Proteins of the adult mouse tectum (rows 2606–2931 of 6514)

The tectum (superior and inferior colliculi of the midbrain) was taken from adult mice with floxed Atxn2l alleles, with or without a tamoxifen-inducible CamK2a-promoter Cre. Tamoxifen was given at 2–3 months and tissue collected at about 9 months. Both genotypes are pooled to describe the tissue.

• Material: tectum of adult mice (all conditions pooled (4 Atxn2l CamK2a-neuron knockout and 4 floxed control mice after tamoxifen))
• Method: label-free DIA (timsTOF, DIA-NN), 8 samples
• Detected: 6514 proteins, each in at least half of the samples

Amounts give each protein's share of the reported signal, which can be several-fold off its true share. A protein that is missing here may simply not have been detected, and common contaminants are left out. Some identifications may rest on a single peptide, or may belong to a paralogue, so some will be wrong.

RNPEP: 42 ppm; ARPP21: 42 ppm, found in 7 of 8; WDR26: 42 ppm; KCNAB1: 42 ppm; COPG2: 42 ppm; COQ4: 42 ppm, found in 5 of 8; ARHGAP32: 42 ppm; DDX42: 42 ppm; GCDH: 42 ppm; ANKRD34B: 42 ppm; EMC2: 42 ppm; KCTD8: 42 ppm; SLC24A3: 42 ppm; THYN1: 42 ppm; LAMA2: 42 ppm; ANXA11: 42 ppm; GPSM1: 42 ppm; PPIH: 42 ppm; NUP205: 42 ppm; STARD10: 42 ppm; H1-4: 42 ppm; BCAS3: 42 ppm; PALM: 42 ppm, found in 7 of 8; LAMTOR1: 42 ppm; CD2BP2: 42 ppm, found in 4 of 8; HECTD1: 42 ppm; NUDT5: 42 ppm; MARCHF5: 42 ppm; SNRPB2: 42 ppm.
ARMT1: 41 ppm; NRDC: 41 ppm; VPS33B: 41 ppm; ARVCF: 41 ppm; OCIAD1: 41 ppm; MTMR9: 41 ppm; SMU1: 41 ppm; CACNB3: 41 ppm; DOCK3: 41 ppm; RCC2: 41 ppm; METAP1: 41 ppm; ARID1B: 41 ppm; ADGRB3: 41 ppm; FAM171A1 (Protein FAM171A1 isoform X2) from Camelus bactrianus: 41 ppm; POLR2A: 41 ppm; CFAP36: 41 ppm; RANBP9: 41 ppm; FSD1L: 41 ppm; FAM91A1: 41 ppm; PTPN4: 41 ppm; PSMG1: 41 ppm; GRIA3: 41 ppm; ABCB9: 41 ppm; CHGB: 41 ppm, found in 7 of 8; BIRC6: 41 ppm; CELF4: 41 ppm; ALG5: 41 ppm, found in 7 of 8; TAFA2: 41 ppm; C18orf25: 41 ppm.
PPP1R21: 41 ppm; TOP1: 41 ppm; FN1: 40 ppm; ELAC2: 40 ppm; GGA3: 40 ppm; WDR82: 40 ppm; ACBD5: 40 ppm; AGFG1: 40 ppm; IGSF8: 40 ppm; UGGT1: 40 ppm; EFTUD2: 40 ppm; LRPAP1: 40 ppm; GUK1: 40 ppm; RPS6KA1: 40 ppm; BORCS5: 40 ppm; GOPC: 40 ppm; SMARCE1: 40 ppm; PPIL1: 40 ppm, found in 7 of 8; RTN4: 40 ppm; NRBP2: 40 ppm; UBAC1: 40 ppm; AGFG2: 40 ppm; PRKAA1: 40 ppm; OS9: 40 ppm, found in 7 of 8; SF3B6: 40 ppm; RAB11FIP5: 40 ppm; SHISA4: 39 ppm; DPM1: 39 ppm; YTHDF1: 39 ppm.
DOCK4: 39 ppm; USP4: 39 ppm; APLP1: 39 ppm; GSDME: 39 ppm; CALCOCO1: 39 ppm; ADCY3: 39 ppm; DHRS11: 39 ppm; CHID1: 39 ppm; GSPT2: 39 ppm; LPP: 39 ppm; Tmem163 (Transmembrane protein 163) from Mesembrinibis cayennensis: 39 ppm; PCBP3: 39 ppm; GFPT1: 39 ppm; HERC4: 39 ppm; PPIP5K1: 39 ppm; PRPF4: 39 ppm; C2CD5: 39 ppm; RUNDC3A: 39 ppm; UPF2: 39 ppm; PFKFB2: 39 ppm; SCAI: 39 ppm; GOSR1: 39 ppm; CAMK2N2: 39 ppm; APEH: 39 ppm; UBR1: 39 ppm; BCL2L13: 39 ppm; CLPTM1: 39 ppm; ANKRD46: 39 ppm; PIGK: 39 ppm.
CACNA1C: 38 ppm; CDC34: 38 ppm; GSK3A: 38 ppm; ABHD3: 38 ppm, found in 6 of 8; PTK2: 38 ppm; CES1: 38 ppm, found in 7 of 8; IGLON5: 38 ppm; RALA: 38 ppm; TNC: 38 ppm; RASSF5: 38 ppm; HDDC2: 38 ppm; CTSZ: 38 ppm; RAB22A: 38 ppm; SRC: 38 ppm; UBLCP1: 38 ppm; WDFY3: 38 ppm; ATAD3A: 38 ppm; SRSF9: 38 ppm, found in 7 of 8; UBASH3B: 38 ppm; PQBP1: 38 ppm; CHL1: 38 ppm; HCCS: 38 ppm; SUPT5H: 38 ppm; NUMB: 38 ppm; MARS1: 38 ppm; HOMER2: 38 ppm; HMGB3: 38 ppm; HTRA2: 38 ppm; AKR7A2: 38 ppm.
SKIC8: 38 ppm; TXNRD1: 38 ppm; SQSTM1: 38 ppm; SEC11C: 38 ppm; SPAST: 38 ppm; EIF4EBP2: 38 ppm; SPIRE1: 38 ppm; PDPR: 38 ppm; TIMM10B: 37 ppm; CNOT4: 37 ppm; PAPSS1: 37 ppm; OSBP2: 37 ppm; PJA2: 37 ppm; HDAC1: 37 ppm; SPRED1: 37 ppm; SF3A1: 37 ppm; TMED8: 37 ppm; ASPH: 37 ppm; CDK16: 37 ppm; PEX14: 37 ppm; BOD1: 37 ppm; SDHAF2: 37 ppm; GGCT: 37 ppm; MID1IP1: 37 ppm, found in 7 of 8; NRAS: 37 ppm; CADM1: 37 ppm; KCND2: 37 ppm; SMCHD1: 37 ppm; BPNT2: 37 ppm.
MLST8: 37 ppm; PHF6: 37 ppm; HSD17B8: 37 ppm; SMAD2: 37 ppm, found in 7 of 8; FABP7: 37 ppm, found in 7 of 8; UBE2L3: 37 ppm; CFDP1: 37 ppm; HSPA13: 37 ppm; MIPEP: 37 ppm; SCN2B: 37 ppm; SUGP2: 37 ppm; VPS13D: 37 ppm; RTF1: 37 ppm; AKT3: 37 ppm; TDRKH: 37 ppm; CHMP6: 37 ppm; EIF1B: 37 ppm; TBC1D24: 37 ppm; BCKDHB: 37 ppm; ADNP: 37 ppm; SPAG7: 37 ppm; SEH1L: 37 ppm; NUP93: 37 ppm; VPS13A: 37 ppm; BUD31: 37 ppm; RGS17: 37 ppm; PCDH7: 37 ppm; MPRIP: 37 ppm; SYT3: 37 ppm.
HID1: 36 ppm; SMC3: 36 ppm; ACSS1: 36 ppm; SLC25A20: 36 ppm; LZTFL1: 36 ppm; PACSIN3: 36 ppm; PALS1: 36 ppm; REPS2: 36 ppm; KAZN: 36 ppm; MEMO1: 36 ppm; NUP107: 36 ppm; LAMB2: 36 ppm; ARL6: 36 ppm; NKIRAS1: 36 ppm; HADH: 36 ppm; GPX1: 36 ppm; CTPS1: 36 ppm; ATP2C1: 36 ppm; SART1: 36 ppm; CLPB: 36 ppm; SPRYD4: 36 ppm; GIPC1: 36 ppm; NUP58: 36 ppm; UVRAG: 36 ppm; STX5: 36 ppm; TACC2: 36 ppm; CCDC85C: 36 ppm; GORASP2: 36 ppm; NUDT9: 36 ppm.
AKAP10: 36 ppm; LUZP1: 36 ppm; MTOR: 36 ppm; NUDT11: 36 ppm; GCN1: 36 ppm; JAK1: 35 ppm; NEXN: 35 ppm; MDGA2: 35 ppm; DIP2A: 35 ppm; RASA1: 35 ppm; MAP9: 35 ppm; RBBP4: 35 ppm; TENM2: 35 ppm; ITCH: 35 ppm; CNOT3: 35 ppm; KCNA3: 35 ppm; CNKSR2: 35 ppm; SERPINE2: 35 ppm; GNPDA1: 35 ppm; NSUN2: 35 ppm; SLC4A8: 35 ppm; CTPS2: 35 ppm; NT5M: 35 ppm; LAMTOR2: 35 ppm; POLDIP3: 35 ppm; FDXR: 35 ppm; MAP3K4: 35 ppm; STAT3: 35 ppm; RPRD1A: 35 ppm.
CSTF3: 35 ppm; PTPMT1: 35 ppm, found in 7 of 8; PPP2R5B: 35 ppm; LRRC59: 35 ppm; EPHA4: 35 ppm; NRP1: 35 ppm; SELENOF: 35 ppm; ACOT9: 35 ppm; CACNA1E: 35 ppm; SMAD4: 35 ppm; SSRP1: 35 ppm; MIA3: 35 ppm, found in 5 of 8; ZNF385A (Zinc finger protein 385A) from Capra hircus: 35 ppm; PDS5B: 34 ppm; PISD: 34 ppm; EXOC6B: 34 ppm; NEBL: 34 ppm; CNN2: 34 ppm; PUM1: 34 ppm; BMPR2: 34 ppm; SERPINB6: 34 ppm; PHLDB1: 34 ppm; KCTD4: 34 ppm; IMPDH1: 34 ppm; GRM4: 34 ppm; TMX3: 34 ppm; AKAP9: 34 ppm; EEFSEC: 34 ppm; UBE4B: 34 ppm.
EIF2B3: 34 ppm; PARP1: 34 ppm; UBXN1: 34 ppm; BRCC3: 34 ppm; SASH1: 34 ppm; GSS: 34 ppm; ZMPSTE24: 34 ppm; NEO1: 34 ppm; DHRS4: 34 ppm; CAD: 34 ppm; RPA1: 34 ppm; ITFG1: 34 ppm; ENPP2: 34 ppm; IQCB1: 34 ppm; DEK: 34 ppm; ABCA5: 34 ppm; PDZD8: 34 ppm; PNOC: 34 ppm; RPRD2: 34 ppm; ZMYM4: 34 ppm, found in 7 of 8; ANXA2: 34 ppm; DGKI: 34 ppm; CACNA1B: 34 ppm; QRSL1: 34 ppm; UTRN: 34 ppm; CTR9: 34 ppm; PUM2: 34 ppm; KCNN2: 34 ppm; MCUR1: 34 ppm.
PRPF40A: 34 ppm; GMPPA: 34 ppm; ATP8A2: 34 ppm; TUBGCP3: 34 ppm; UQCR11: 33 ppm; RGS12: 33 ppm, found in 5 of 8; PIKFYVE: 33 ppm.